psmd12 (26S proteasome non-ATPase regulatory subunit 12), Danio rerio [Q8AW07]

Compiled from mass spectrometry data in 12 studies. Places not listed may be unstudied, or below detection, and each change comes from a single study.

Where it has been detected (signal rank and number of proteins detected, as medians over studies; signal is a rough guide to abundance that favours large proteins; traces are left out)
* sperm | #290 of 4700 (1 study)
* PAC2 cells | #520 of 6400 (1 study)
* testis | #250 of 1100 (1 study)
* gastrointestinal tract | #360 of 1700 (1 study)
* atrium | #780 of 5300 (1 study)
* ventricle | #800 of 5000 (1 study)
* endothelial cells | #520 of 2000 (1 study)
* larval trunk | #1100 of 5700 (1 study)
* embryo | #750 of 2700 (2 studies, 510 to 990)
* liver | #1300 of 5200 (1 study)
* eye | #1400 of 2700 (1 study)

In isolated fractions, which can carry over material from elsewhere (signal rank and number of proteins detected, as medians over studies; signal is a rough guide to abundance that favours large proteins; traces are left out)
* lens, cortex | #420 of 1600 (1 study)

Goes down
* day 28 (late stationary phase) vs day 4 (early exponential phase) — zebrafish PAC2 embryonic cell line cultured cells — 1.6x (n=3)